Title: Arginine permease CAN1 (CAN1) in Saccharomyces cerevisiae

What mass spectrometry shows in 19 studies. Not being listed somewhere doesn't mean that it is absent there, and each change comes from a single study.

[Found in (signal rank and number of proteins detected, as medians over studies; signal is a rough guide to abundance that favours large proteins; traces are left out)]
* cultured cells — rank 1800 of 3800 (10 studies, middle half 1500 to 1900)

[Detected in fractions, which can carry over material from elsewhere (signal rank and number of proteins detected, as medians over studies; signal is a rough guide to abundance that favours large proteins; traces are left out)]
* cultured cells, ER membranes, Elo3 immunoisolation — rank 420 of 2100 (1 study)
* cultured cells, ER membranes, Rtn1 immunoisolation — rank 440 of 2300 (1 study)

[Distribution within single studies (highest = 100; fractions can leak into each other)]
* fractions of cultured cells: ER membranes, Rtn1 immunoisolation 100, carbonate-washed membranes 63, crude membranes 27, whole 10

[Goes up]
* nitrogen limitation (C/N 30) vs carbon limitation [Saccharomyces cerevisiae chemostat cultures at dilution rate 0.2 per hour]: 1.4-fold (n=2)
* 2 h recovery vs YPE growth, wild type [Saccharomyces cerevisiae cells]: 3.8-fold (n=3)
* vps1 deletion vs wild type [vacuoles isolated from Saccharomyces cerevisiae cells]: 2.9-fold (n=3)

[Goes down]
* 2 h glycerol at 37°C vs glucose, wild type [Saccharomyces cerevisiae BY4741 cells]: quantified only in WT glucose (n=4)
* desiccated and rehydrated soluble fraction vs total lysate [clarified lysate of Saccharomyces cerevisiae BY4742 cells from log-phase culture]: 2.1-fold (n=3)

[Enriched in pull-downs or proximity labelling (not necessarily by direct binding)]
* microcystin-LR beads (rapamycin-treated cells) vs empty beads [pull-downs from Saccharomyces cerevisiae cell lysates]: 2.1-fold (n=3)

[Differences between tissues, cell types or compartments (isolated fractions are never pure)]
* Elo3-isolated ER membranes vs whole cell lysate [Saccharomyces cerevisiae cells expressing Elo3 bait grown in SCD complete medium]: 27-fold higher (n=3)
* Rtn1-isolated ER membranes vs whole cell lysate [Saccharomyces cerevisiae cells expressing Rtn1 bait grown in SCD complete medium]: 25-fold higher (n=3)

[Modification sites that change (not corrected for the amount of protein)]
* S38 phosphorylation (P04817): rim15 deletion vs wild type, both treated with rapamycin for 1 h [Saccharomyces cerevisiae cells grown in synthetic dextrose complete medium]: 2.2-fold lower (n=3)
* S38 phosphorylation (P04817): rapamycin for 1 h vs untreated, in npr1 deletion cells [Saccharomyces cerevisiae cells grown in synthetic dextrose complete medium]: 3.6-fold higher (n=3)
* S38 phosphorylation (P04817): 8 days of starvation vs exponential growth, both untreated [Saccharomyces cerevisiae cells grown in SD medium]: 3.9-fold lower (n=3)
* S38 phosphorylation (P04817): nitrogen starvation vs exponential growth, wild type [Saccharomyces cerevisiae wild-type cells grown in synthetic dextrose complete medium]: 1.6-fold higher (n=6)
* S38 phosphorylation (P04817): starvation vs exponential growth [Saccharomyces cerevisiae BY4741 cells]: 2.4-fold lower (n=2)
* S4 phosphorylation (P04817): rim15 deletion vs wild type, both treated with rapamycin for 1 h [Saccharomyces cerevisiae cells grown in synthetic dextrose complete medium]: 3.1-fold lower (n=3)
* S4 phosphorylation (P04817): rapamycin for 1 h vs untreated, in npr1 deletion cells [Saccharomyces cerevisiae cells grown in synthetic dextrose complete medium]: 3-fold higher (n=3)
* S4 phosphorylation (P04817): nitrogen starvation vs exponential growth, wild type [Saccharomyces cerevisiae wild-type cells grown in synthetic dextrose complete medium]: 2-fold higher (n=6)
* S54 phosphorylation (P04817): rim15 deletion vs wild type, both treated with rapamycin for 1 h [Saccharomyces cerevisiae cells grown in synthetic dextrose complete medium]: 3.3-fold lower (n=3)
* S54 phosphorylation (P04817): npr1 deletion vs wild type, both treated with rapamycin for 1 h [Saccharomyces cerevisiae cells grown in synthetic dextrose complete medium]: 8.6-fold lower (n=3)
* S54 phosphorylation (P04817): rapamycin for 1 h vs untreated, in npr1 deletion cells [Saccharomyces cerevisiae cells grown in synthetic dextrose complete medium]: 3.7-fold higher (n=3)
* S54 phosphorylation (P04817): nitrogen starvation vs exponential growth, wild type [Saccharomyces cerevisiae wild-type cells grown in synthetic dextrose complete medium]: 8.3-fold higher (n=6)
* S66 phosphorylation (P04817): rapamycin for 1 h vs untreated, in npr1 deletion cells [Saccharomyces cerevisiae cells grown in synthetic dextrose complete medium]: 3.2-fold higher (n=3)
* S66 phosphorylation (P04817): starvation vs exponential growth [Saccharomyces cerevisiae BY4741 cells]: 5.1-fold lower (n=2)